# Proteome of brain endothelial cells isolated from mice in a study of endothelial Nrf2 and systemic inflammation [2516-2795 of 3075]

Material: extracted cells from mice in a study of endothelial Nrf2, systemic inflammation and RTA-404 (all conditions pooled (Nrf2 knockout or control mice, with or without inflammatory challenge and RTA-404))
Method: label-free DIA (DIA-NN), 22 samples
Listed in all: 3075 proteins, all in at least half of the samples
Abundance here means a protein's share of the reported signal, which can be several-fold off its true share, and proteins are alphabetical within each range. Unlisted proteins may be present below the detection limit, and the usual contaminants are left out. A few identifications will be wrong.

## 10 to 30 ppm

| gene | accession |
| --- | --- |
| Atic | Q9CWJ9 |
| Atp2c1 | H3BIX7 |
| Atp5pf | P97450 |
| Bicd2 | Q921C5 |
| Cdc73 | Q8JZM7 |
| Csnk1e | Q9JMK2 |
| Eif4a2 | P10630 |
| Flot1 | O08917 |
| Fryl | F8VQ05 |
| Golga4 | Q91VW5 |
| Gstp1 | P19157 |
| Ifit2 | Q6GTM0 |
| Ilf2 | Q9CXY6 |
| Inpp5f | Q8CDA1 |
| Irf9 | Q61179 |
| Itm2b | O89051 |
| Kat7 | Q5SVQ0 |
| Lztfl1 | Q9JHQ5 |
| Mapk9 | Q9WTU6 |
| Micu1 | Q8VCX5 |
| Mtus1 | Q5HZI1 |
| Ncor2 | E9Q9V3 |
| Npepps | Q11011 |
| Nsun2 | Q1HFZ0 |
| Ogt | Q8CGY8 |
| Otub1 | Q7TQI3 |
| Pex14 | Q9R0A0 |
| Rgs10 | Q9CQE5 |
| Ripk1 | Q60855 |
| Scaf1 | Q5U4C3 |
| Sdf4 | Q61112 |
| Sh2d3c | Q9QZS8 |
| Smad5 | P97454 |
| Tamalin | Q9JJA9 |
| Taok1 | Q5F2E8 |
| Ubap2 | Q91VX2 |
| Ube3a | O08759 |
| Ugt8 | Q64676 |
| Usp39 | Q3TIX9 |
| Usp47 | Q8BY87 |
| Utp18 | Q5SSI6 |
| Vps26a | P40336 |

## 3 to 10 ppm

| symbol | accession |
| --- | --- |
| Aak1 | Q3UHJ0 |
| Abhd6 | Q8R2Y0 |
| Acad12 | D3Z7X0 |
| Acap2 | Q6ZQK5 |
| Ace2 | Q8R0I0 |
| Acy1 | Q99JW2 |
| Adgrg1 | Q8K209 |
| Agap3 | Q8VHH5 |
| Agps | Q8C0I1 |
| Ahctf1 | Q8CJF7 |
| Aifm2 | Q8BUE4 |
| Aip | O08915 |
| Akap10 | O88845 |
| Akap8l | Q9R0L7 |
| Akr1c14 | Q91WT7 |
| Amot | Q8VHG2 |
| Anpep | P97449 |
| Aqr | Q8CFQ3 |
| Arf6 | P62331 |
| Arfgap3 | A0A0R4J0T8 |
| Arhgap18 | Q8K0Q5 |
| Arhgap27 | A2AB59 |
| Arhgef10 | Q8C033 |
| Arpin | Q9D0A3 |
| Arsa | P50428 |
| Ate1 | Q9Z2A5 |
| Atg5 | Q99J83 |
| Atp11a | E9Q3G7 |
| Atp5po | Q9DB20 |
| Atp6v1g1 | Q9CR51 |
| Bcas3 | B1AR74 |
| Bcat2 | O35855 |
| Bcl2l1 | Q64373 |
| C1qb | P14106 |
| Camsap2 | Q8C1B1 |
| Cbl | P22682 |
| Cc2d1a | E9PX94 |
| Ccdc22 | Q9JIG7 |
| Ccdc6 | D3YZP9 |
| Ccdc93 | Q7TQK5 |
| Cd93 | O89103 |
| Cdh13 | Q9WTR5 |
| Champ1 | Q8K327 |
| Copz2 | Q9JHH9 |
| Cracr2b | Q80ZJ8 |
| Crlf3 | Q9Z2L7 |
| Crnkl1 | P63154 |
| Cst3 | P21460 |
| Cstf3 | Q99LI7 |
| Ctla2a | P12399 |
| Cutc | Q9D8X1 |
| Cux1 | H3BJQ9 |
| Dcaf7 | P61963 |
| Dctn4 | Q8CBY8 |
| Dctn6 | Q9WUB4 |
| Dhcr24 | Q8VCH6 |
| Dhx29 | Q6PGC1 |
| Dnmt1 | P13864 |
| Dpp8 | Q80YA7 |
| Dpysl3 | E9PWE8 |
| Dst | Q91ZU6 |
| Dync1i1 | O88485 |
| Eef1a2 | P62631 |
| Efhd2 | Q9D8Y0 |
| Eif2b5 | Q8CHW4 |
| Eloa | Q8CB77 |
| Emc7 | Q9EP72 |
| Eml3 | Q8VC03 |
| Enah | Q03173 |
| Eno2 | P17183 |
| Epn1 | Q80VP1 |
| Exoc6 | Q8R313 |
| Frmd8 | Q3UFK8 |
| Fto | Q8BGW1 |
| Gaa | P70699 |
| Galns | Q571E4 |
| Gar1 | Q9CY66 |
| Gbf1 | Q6DFZ1 |
| Gcc2 | Q8CHG3 |
| Gfod1 | Q3UHD2 |
| Ggt1 | Q60928 |
| Gigyf2 | Q6Y7W8 |
| Gipc1 | Q9Z0G0 |
| Glrx3 | Q9CQM9 |
| Gmppa | Q922H4 |
| Gns | Q8BFR4 |
| Golga5 | Q9QYE6 |
| Gopc | Q8BH60 |
| Gphn | Q8BUV3 |
| Grhpr | Q91Z53 |
| Gstk1 | Q9DCM2 |
| Gsto1 | O09131 |
| Gstt2 | Q61133 |
| Gtf3c3 | Q3TMP1 |
| Gtf3c5 | Q8R2T8 |
| Gulp1 | Q8K2A1 |
| Hcls1 | P49710 |
| Hdac6 | Q9Z2V5 |
| Heatr1 | G3X9B1 |
| Heatr5a | Q5PRF0 |
| Herc4 | Q6PAV2 |
| Hspb8 | Q9JK92 |
| Iah1 | Q9DB29 |
| Impact | O55091 |
| Inpp5b | Q8K337 |
| Ints6 | Q6PCM2 |
| Ipo9 | Q91YE6 |
| Irf2bp2 | E9Q1P8 |
| Itpkb | B2RXC2 |
| Klc4 | Q9DBS5 |
| Kpna2 | P52293 |
| Ldlrap1 | Q8C142 |
| Lgals8 | Q9JL15 |
| Lrp8 | Q924X6 |
| Lrrfip2 | A0A0G2JEP4 |
| Man2b1 | O09159 |
| Manba | Q8K2I4 |
| Mapre2 | Q8R001 |
| Mboat2 | Q8R3I2 |
| Mccc1 | Q99MR8 |
| Mcu | Q3UMR5 |
| Mcur1 | Q9CXD6 |
| Mmaa | Q8C7H1 |
| Mmut | P16332 |
| Mon1a | Q6PDG8 |
| Mon2 | Q80TL7 |
| Mpzl1 | Q3TEW6 |
| Mrpl12 | Q9DB15 |
| Mrpl2 | Q9D773 |
| Mrpl22 | Q8BU88 |
| Mrpl24 | Q9CQ06 |
| Mrps15 | Q9DC71 |
| Msrb2 | Q78J03 |
| Mxra7 | Q9CZH7 |
| Myadm | O35682 |
| Myd88 | P22366 |
| Myl12b | Q3THE2 |
| Ncbp2 | Q9CQ49 |
| Ncbp3 | Q8BZR9 |
| Ndufb9 | Q9CQJ8 |
| Necap2 | Q9D1J1 |
| Nefl | P08551 |
| Nek9 | Q8K1R7 |
| Nf2 | P46662 |
| Nfatc1 | O88942 |
| Nipbl | Q6KCD5 |
| Nlrx1 | Q3TL44 |
| Nrdc | Q8BHG1 |
| Nudt14 | Q9D142 |
| Nup160 | Q9Z0W3 |
| Ostc | Q78XF5 |
| Papola | Q61183 |
| Parp14 | Q2EMV9 |
| Pdcd5 | P56812 |
| Pdlim1 | O70400 |
| Peak1 | Q69Z38 |
| Pef1 | Q8BFY6 |
| Pepd | Q11136 |
| Plod1 | Q9R0E2 |
| Plxna2 | P70207 |
| Pnpla8 | Q8K1N1 |
| Ppa2 | Q91VM9 |
| Ppan | Q91YU8 |
| Ppih | Q9D868 |
| Prkrip1 | Q9CWV6 |
| Prpf4 | Q9DAW6 |
| Prpsap1 | Q9D0M1 |
| Prrc2a | Q7TSC1 |
| Psmd4 | O35226 |
| Psmd9 | Q9CR00 |
| Ptbp2 | Q91Z31 |
| Ptpn23 | Q6PB44 |
| Ptpn6 | P29351 |
| Q3TQI7 | Q3TQI7 |
| Rab28 | Q99KL7 |
| Rab4a | P56371 |
| Rabgap1l | A6H6A9 |
| Rabgef1 | Q9JM13 |
| Rapgef2 | Q8CHG7 |
| Rasgrp3 | Q6NZH9 |
| Rbm12 | Q8R4X3 |
| Rbm15 | Q0VBL3 |
| Rbm6 | S4R1W5 |
| Relch | Q148V7 |
| Rnf114 | Q9ET26 |
| Rnf14 | Q9JI90 |
| Robo4 | Q8C310 |
| Rpl38 | Q9JJI8 |
| Rps6ka5 | Q8C050 |
| S100a4 | P07091 |
| Sdr39u1 | Q5M8N4 |
| Senp3 | Q9EP97 |
| Sh3kbp1 | Q8R550 |
| Slc25a42 | Q8R0Y8 |
| Slc30a9 | Q5IRJ6 |
| Smad4 | P97471 |
| Smap | Q9R0P4 |
| Smarca2 | Q6DIC0 |
| Smarcd1 | Q61466 |
| Specc1l | Q2KN98 |
| Src | P05480 |
| Strip1 | Q8C079 |
| Supt6h | Q62383 |
| Supv3l1 | Q80YD1 |
| Surf6 | P70279 |
| Tbc1d24 | Q3UUG6 |
| Tcaf2 | Q921K8 |
| Thyn1 | Q91YJ3 |
| Tie1 | Q06806 |
| Tmem65 | Q4VAE3 |
| Toe1 | Q9D2E2 |
| Tollip | Q9QZ06 |
| Tppp | Q7TQD2 |
| Trappc13 | Q3TIR1 |
| Ttc1 | Q91Z38 |
| Tubb6 | Q922F4 |
| Txndc12 | Q9CQU0 |
| Uap1l1 | Q3TW96 |
| Ube3c | Q80U95 |
| Ubl3 | Q9Z2M6 |
| Usp15 | Q8R5H1 |
| Vmp1 | Q99KU0 |
| Vps35l | Q8BWQ6 |
| Vps52 | Q8C754 |
| Vps53 | Q8CCB4 |
| Washc5 | Q8C2E7 |
| Wdfy3 | Q6VNB8 |
| Wnk1 | P83741 |
| Wwc2 | Q6NXJ0 |
| Ylpm1 | D3YWX2 |
| Ythdc1 | E9Q5K9 |
| Ythdf2 | Q91YT7 |
| Zbtb20 | Q8K0L9 |
| Zc2hc1a | Q8BJH1 |
| Zc3h15 | Q3TIV5 |
| Zc3h4 | Q6ZPZ3 |
| Zfp37 | P17141 |
| Zfp62 | Q8C827 |